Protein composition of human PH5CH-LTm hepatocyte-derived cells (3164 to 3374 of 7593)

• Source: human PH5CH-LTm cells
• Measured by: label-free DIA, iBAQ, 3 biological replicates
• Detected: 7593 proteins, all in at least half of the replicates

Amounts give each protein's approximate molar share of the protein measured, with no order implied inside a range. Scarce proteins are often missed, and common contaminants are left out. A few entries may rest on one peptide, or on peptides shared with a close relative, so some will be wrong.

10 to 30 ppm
Mth938 domain-containing protein (AAMDC); Alpha-aminoadipic semialdehyde synthase, mitochondrial (AASS); Protein AATF (AATF); Putative protein-lysine deacylase ABHD14B (ABHD14B); Active breakpoint cluster region-related protein (ABR); Alcohol dehydrogenase 6 (ADH6); 2-aminoethanethiol dioxygenase (ADO); ATPase family gene 2 protein homolog B (AFG2B); Ankyrin repeat and MYND domain-containing protein 2 (ANKMY2); MICOS complex subunit MIC27 (APOOL); ADP-ribosylation factor GTPase-activating protein 3 (ARFGAP3); Set1/Ash2 histone methyltransferase complex subunit ASH2 (ASH2L); Isoaspartyl peptidase/L-asparaginase (ASRGL1); Outer mitochondrial transmembrane helix translocase (ATAD1); ATPase family AAA domain-containing protein 2 (ATAD2); ATP synthase mitochondrial F1 complex assembly factor 1 (ATPAF1); Lipid droplet-regulating VLDL assembly factor AUP1 (AUP1); Galactosylgalactosylxylosylprotein 3-beta-glucuronosyltransferase 3 (B3GAT3).
2-oxoisovalerate dehydrogenase subunit alpha, mitochondrial (BCKDHA); B-cell CLL/lymphoma 7 protein family member B (BCL7B); Integrator complex assembly factor BRAT1 (BRAT1); BRI3-binding protein (BRI3BP); Ashwin (C2orf49); Probable cysteine--tRNA ligase, mitochondrial (CARS2); Caspase-8 (CASP8); Cyclin-K (CCNK); CDK5 regulatory subunit-associated protein 3 (CDK5RAP3); Centromere protein V (CENPV); Centrosomal protein of 55 kDa (CEP55); Chromatin assembly factor 1 subunit B (CHAF1B); Small ribosomal subunit protein mS37 (CHCHD1); Serine/threonine-protein kinase Chk1 (CHEK1); Choline kinase alpha (CHKA); CDGSH iron-sulfur domain-containing protein 1 (CISD1); CAP-Gly domain-containing linker protein 1 (CLIP1); Protein canopy homolog 3 (CNPY3).
Cytochrome c oxidase assembly protein COX19 (COX19); Cytochrome c oxidase subunit 7C, mitochondrial (COX7C); Cysteine-rich PDZ-binding protein (CRIPT); Cystatin-C (CST3); CTD small phosphatase-like protein 2 (CTDSPL2); CTP synthase 2 (CTPS2); RNA polymerase-associated protein CTR9 homolog (CTR9); Cullin-4A (CUL4A); Doublecortin domain-containing protein 2 (DCDC2); Probable ATP-dependent RNA helicase DDX10 (DDX10); Probable ATP-dependent RNA helicase DDX28 (DDX28); Probable ATP-dependent RNA helicase DDX52 (DDX52); Pre-mRNA-splicing factor ATP-dependent RNA helicase PRP16 (DHX38); Death-inducer obliterator 1 (DIDO1); DnaJ homolog subfamily B member 4 (DNAJB4); DnaJ homolog subfamily C member 17 (DNAJC17); tRNA-dihydrouridine(20) synthase [NAD(P)+]-like (DUS2); EARP and GARP complex-interacting protein 1 (EIPR1).
Protein FAM114A2 (FAM114A2); Glycosaminoglycan xylosylkinase (FAM20B); FAD synthase (FLAD1); Fibronectin type III domain-containing protein 3B (FNDC3B); Golgi-specific brefeldin A-resistance guanine nucleotide exchange factor 1 (GBF1); GTP-binding protein GEM (GEM); mRNA export factor GLE1 (GLE1); Glycolipid transfer protein (GLTP); Ganglioside GM2 activator (GM2A); GMP reductase 2 (GMPR2); Golgin subfamily A member 2 (GOLGA2); Golgi integral membrane protein 4 (GOLIM4); Gephyrin (GPHN); Alanine aminotransferase 2 (GPT2); GRIP1-associated protein 1 (GRIPAP1); GSK3B-interacting protein (GSKIP); Glutathione S-transferase Mu 2 (GSTM2); General transcription factor 3C polypeptide 3 (GTF3C3).
PTB domain-containing engulfment adapter protein 1 (GULP1); Probable E3 ubiquitin-protein ligase HERC4 (HERC4); Hypoxia-inducible factor 1-alpha inhibitor (HIF1AN); BLOC-2 complex member HPS5 (HPS5); Inactive hydroxysteroid dehydrogenase-like protein 1 (HSDL1); Putative heat shock protein HSP 90-alpha A4 (HSP90AA4P); Isocitrate dehydrogenase [NAD] subunit gamma, mitochondrial (IDH3G); Interferon-induced transmembrane protein 3 (IFITM3); 2-hydroxyacyl-CoA lyase 2 (ILVBL); Iron-sulfur cluster assembly enzyme ISCU (ISCU); Inositol-3-phosphate synthase 1 (ISYNA1); Kelch repeat and BTB domain-containing protein 12 (KBTBD12); Uncharacterized protein KIAA1143 (KIAA1143); Leucine carboxyl methyltransferase 1 (LCMT1); Leukocyte receptor cluster member 1 (LENG1); Leucine-rich repeat flightless-interacting protein 2 (LRRFIP2); Protein LTV1 homolog (LTV1); Protein mago nashi homolog (MAGOH).
Methyl-CpG-binding domain protein 2 (MBD2); Cell surface glycoprotein MUC18 (MCAM); Mediator of RNA polymerase II transcription subunit 17 (MED17); rRNA N(6)-adenosine-methyltransferase METTL5 (METTL5); Alpha-1,6-mannosyl-glycoprotein 2-beta-N-acetylglucosaminyltransferase (MGAT2); E3 ubiquitin-protein ligase Midline-1 (MID1); Multiple inositol polyphosphate phosphatase 1 (MINPP1); Matrix metalloproteinase-14 (MMP14); Large ribosomal subunit protein uL3m (MRPL3); Large ribosomal subunit protein mL48 (MRPL48); Small ribosomal subunit protein uS12m (MRPS12); Large ribosomal subunit protein mL65 (MRPS30); Myocardin-related transcription factor B (MRTFB); Metastasis-associated protein MTA3 (MTA3); Phosphatidylinositol-3,5-bisphosphate 3-phosphatase MTMR6 (MTMR6); Poly(A) RNA polymerase, mitochondrial (MTPAP); Metaxin-1 (MTX1); Myeloid differentiation primary response protein MyD88 (MYD88).
Myosin light chain kinase, smooth muscle (MYLK); N-alpha-acetyltransferase 30 (NAA30); Nuclear distribution protein nudE homolog 1 (NDE1); NADH dehydrogenase [ubiquinone] 1 beta subcomplex subunit 6 (NDUFB6); NADH dehydrogenase [ubiquinone] iron-sulfur protein 4, mitochondrial (NDUFS4); Protein NEDD1 (NEDD1); Ribosome quality control complex subunit NEMF (NEMF); Nexilin (NEXN); Nicotinamide/nicotinic acid mononucleotide adenylyltransferase 1 (NMNAT1); E3 SUMO-protein ligase NSE2 (NSMCE2); 5-cytosine rRNA methyltransferase NSUN4 (NSUN4); 28S rRNA (cytosine-C(5))-methyltransferase (NSUN5); Cytosolic 5'-nucleotidase 3A (NT5C3A); Nuclear pore membrane glycoprotein 210 (NUP210); ADP-ribose glycohydrolase OARD1 (OARD1); OTU domain-containing protein 4 (OTUD4); PHD finger protein 23 (PHF23); GPI-anchor transamidase component PIGU (PIGU).
PITH domain-containing protein 1 (PITHD1); Plakophilin-2 (PKP2); Perilipin-2 (PLIN2); DNA-directed RNA polymerase III subunit RPC3 (POLR3C); DNA-directed RNA polymerase III subunit RPC6 (POLR3F); Nuclear envelope pore membrane protein POM 121C (POM121C); Peptidylprolyl isomerase domain and WD repeat-containing protein 1 (PPWD1); Lysosomal Pro-X carboxypeptidase (PRCP); Guanine nucleotide-exchange factor SEC12 (PREB); Prolyl endopeptidase (PREP); Protein kinase C alpha type (PRKCA); Periodic tryptophan protein 2 homolog (PWP2); Paxillin (PXN); Nicotinate-nucleotide pyrophosphorylase [carboxylating] (QPRT); Rab GTPase-binding effector protein 2 (RABEP2); Rab5 GDP/GTP exchange factor (RABGEF1); Ras GTPase-activating protein 1 (RASA1); Reticulophagy regulator 3 (RETREG3).
RNA exonuclease 4 (REXO4); Mitochondrial Rho GTPase 2 (RHOT2); RAB7A-interacting MON1-CCZ1 complex subunit 1 (RIMOC1); mRNA-capping enzyme (RNGTT); Ribosomal protein S6 kinase alpha-4 (RPS6KA4); Ribosomal RNA-processing protein 8 (RRP8); Protein S100-A16 (S100A16); Sterile alpha motif domain-containing protein 1 (SAMD1); Stromal cell-derived factor 2-like protein 1 (SDF2L1); Selenoprotein H (SELENOH); Small EDRK-rich factor 2 (SERF2); Histone-lysine N-methyltransferase SETD7 (SETD7); Shootin-1 (SHTN1); Paired amphipathic helix protein Sin3a (SIN3A); S-phase kinase-associated protein 2 (SKP2); Solute carrier family 25 member 32 (SLC25A32); Long-chain fatty acid transport protein 4 (SLC27A4); Equilibrative nucleoside transporter 1 (SLC29A1).
SPARC (SPARC); Spermatogenesis-associated serine-rich protein 2 (SPATS2); Protein Spindly (SPDL1); Cytospin-A (SPECC1L); Protein spinster homolog 1 (SPNS1); Serine/threonine-protein kinase 38 (STK38); Syntaxin-10 (STX10); Syntaxin-17 (STX17); Surfeit locus protein 1 (SURF1); Supervillin (SVIL); TGF-beta-activated kinase 1 and MAP3K7-binding protein 1 (TAB1); Translational activator of cytochrome c oxidase 1 (TACO1); F-box-like/WD repeat-containing protein TBL1XR1 (TBL1XR1); Transducin beta-like protein 2 (TBL2); Tyrosyl-DNA phosphodiesterase 2 (TDP2); Testis-expressed protein 10 (TEX10); Testis-expressed protein 30 (TEX30); THO complex subunit 7 (THOC7).
Mitochondrial import inner membrane translocase subunit Tim21 (TIMM21); Mitochondrial import inner membrane translocase subunit Tim29 (TIMM29); Transmembrane emp24 domain-containing protein 2 (TMED2); Transmembrane protein 160 (TMEM160); Transmembrane protein 70, mitochondrial (TMEM70); Torsin-1B (TOR1B); Tumor protein D52 (TPD52); EKC/KEOPS complex subunit TPRKB (TPRKB); Trafficking protein particle complex subunit 4 (TRAPPC4); tRNA (guanine(37)-N(1))-methyltransferase (TRMT5); Tetratricopeptide repeat protein 27 (TTC27); Tetratricopeptide repeat protein 5 (TTC5); (E3-independent) E2 ubiquitin-conjugating enzyme (UBE2O); Ubiquitin-protein ligase E3A (UBE3A); Ubiquitin-like protein 7 (UBL7); Putative E3 ubiquitin-protein ligase UBR7 (UBR7); Ubiquitin domain-containing protein 1 (UBTD1); E3 UFM1-protein ligase 1 (UFL1).
Ubiquitin-related modifier 1 (URM1); Protein UXT (UXT); Vascular cell adhesion protein 1 (VCAM1); Deubiquitinating protein VCPIP1 (VCPIP1); Vacuolar protein sorting-associated protein 33A (VPS33A); Vacuolar protein sorting-associated protein 72 homolog (VPS72); WD repeat-containing protein 36 (WDR36); WD repeat-containing protein 44 (WDR44); WD repeat-containing protein 70 (WDR70); Wolframin (WFS1); Serine/threonine-protein kinase WNK1 (WNK1); Abscission/NoCut checkpoint regulator (ZFYVE19); Zinc finger protein 638 (ZNF638).